# Farnesoic acid carboxyl-O-methyltransferase (FAMT) in Arabidopsis thaliana [Q9FYC4]

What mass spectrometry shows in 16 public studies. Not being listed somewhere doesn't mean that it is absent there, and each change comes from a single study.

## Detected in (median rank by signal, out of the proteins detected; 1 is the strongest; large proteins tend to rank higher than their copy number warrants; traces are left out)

* leaf epidermis | #460 of 3700 (1 study)
* leaf epidermis (Arabidopsis thaliana with Fusarium graminearum) | #550 of 3600 (1 study)
* leaf | #1300 of 2900 (6 studies, 340 to 1900)
* rosette | #2100 of 4600 (2 studies, 810 to 3500)
* whole plant | #2800 of 4600 (5 studies, 1500 to 4000)

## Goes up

* ciaf1-1 mutant vs wild type Col-0 [leaves of mature rosette of Arabidopsis thaliana]: 1.6-fold (n=2)
* 8 h high light vs normal light [leaves of 5-week-old Arabidopsis thaliana Col-0 plants]: 2.6-fold (n=4)
* 150 mM NaCl for 2 days vs untreated, in Col-0 [seedlings of Arabidopsis thaliana Col-0]: 4.5-fold (n=3)
* nitrogen starvation vs control with nitrogen, in atg5 knockout [Arabidopsis thaliana plants]: 4.1-fold (n=4)
* nitrogen starvation vs control with nitrogen, in atg7 knockout [Arabidopsis thaliana plants]: 2.3-fold (n=4)
* nitrogen starvation vs control with nitrogen, in atg8 nine-gene mutant [Arabidopsis thaliana plants]: 3.4-fold (n=4)

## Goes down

* carbon starvation vs control with carbon, in atg7 knockout [Arabidopsis thaliana plants]: 1.6-fold (n=4)